== Cfap418 (Cilia- and flagella-associated protein 418), Rattus norvegicus ==

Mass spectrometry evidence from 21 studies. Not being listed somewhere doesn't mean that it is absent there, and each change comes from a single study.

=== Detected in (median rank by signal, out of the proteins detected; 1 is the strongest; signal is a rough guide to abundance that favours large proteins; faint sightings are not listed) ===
INS-1E cells | rank 3200 of 10000 (1 study)
brain | rank 2600 of 5700 (2 studies, 2200 to 3100)
hippocampus | rank 2700 of 5600 (5 studies, 2000 to 4000)
spinal cord | rank 3200 of 6200 (3 studies, 2600 to 3400)
frontal cortex | rank 3200 of 5800 (2 studies, 3000 to 3500)
nucleus accumbens | rank 3400 of 5900 (2 studies, 2400 to 4300)
cerebellar white matter | rank 3200 of 4900 (1 study)
neurointermediate lobe of pituitary | rank 4000 of 7400 (2 studies, 3400 to 4600)
INS-1 cells | rank 3500 of 5000 (1 study)
cultured neuronal cells | rank 4000 of 6300 (1 study)
primitive heart tube | rank 4900 of 7100 (1 study)

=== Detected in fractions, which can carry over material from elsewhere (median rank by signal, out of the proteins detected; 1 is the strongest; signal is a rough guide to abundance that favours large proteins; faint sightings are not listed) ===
INS-1E cells, cytoplasm | rank 1600 of 6800 (1 study)

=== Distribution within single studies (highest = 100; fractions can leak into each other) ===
fractions of INS-1E cells: cytoplasm 100, whole 37, membranes 1

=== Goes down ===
primary cells from DMBA-induced mammary tumours of female Wistar rats, expanded in culture; 3D spheroid culture vs 2D monolayer culture: 2.4× (n=5)

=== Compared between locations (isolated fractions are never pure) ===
Rattus norvegicus INS-1E cells; cytoplasm vs total lysate: 2.1× higher (n=3)
Rattus norvegicus INS-1E cells; membrane fraction vs total lysate: 46× lower (n=3)